Small molecules identified in beef chuck roast by LC-MS/MS

A boneless chuck roast, a cut of beef (Bos taurus) shoulder muscle, was analysed by reversed-phase liquid chromatography with tandem mass spectrometry in positive ion mode. Compounds were named by matching fragment spectra to spectral libraries.

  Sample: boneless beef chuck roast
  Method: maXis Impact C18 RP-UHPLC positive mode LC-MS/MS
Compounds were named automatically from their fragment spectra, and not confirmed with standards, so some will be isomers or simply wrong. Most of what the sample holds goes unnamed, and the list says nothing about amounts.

  Asp-Phe
  Carnosine
  Histidine
  Nicotinamide
  Phenylalanine
  Tryptophan
  Tyrosine
  Valylproline

Carnosine, a histidine dipeptide abundant in skeletal muscle, appears alongside free histidine and aromatic amino acids. The dipeptides Asp-Phe and valylproline are likely products of protein breakdown in the meat.